# Bos taurus COX7A2 Cytochrome c oxidase subunit 7A2, mitochondrial

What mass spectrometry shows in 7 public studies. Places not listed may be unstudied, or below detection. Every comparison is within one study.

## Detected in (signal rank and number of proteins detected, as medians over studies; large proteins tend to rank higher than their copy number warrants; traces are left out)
sperm — rank 220 of 2000 (2 studies, 68 to 380)
blastocyst — rank 680 of 2300 (1 study)
endometrial epithelial cells — rank 670 of 1700 (1 study)
rumen epithelium — rank 2000 of 3000 (1 study)

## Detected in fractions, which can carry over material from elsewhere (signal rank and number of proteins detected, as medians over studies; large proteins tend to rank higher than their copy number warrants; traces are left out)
oviduct, decellularized extracellular matrix — rank 360 of 2500 (1 study)

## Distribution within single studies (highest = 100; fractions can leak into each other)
oviduct decellularized extracellular matrix 100, endometrium decellularized extracellular matrix 55, ovarian cortex decellularized extracellular matrix 43, ovarian medulla decellularized extracellular matrix 43

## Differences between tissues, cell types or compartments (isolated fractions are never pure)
endometrium vs oviduct [Bos taurus decellularized extracellular matrix]: 1.8× lower (n=10)
outer cortex region 2 vs inner cortex [insoluble fraction of lens cortex fiber cells from bovine lenses]: 3.3× lower (n=4)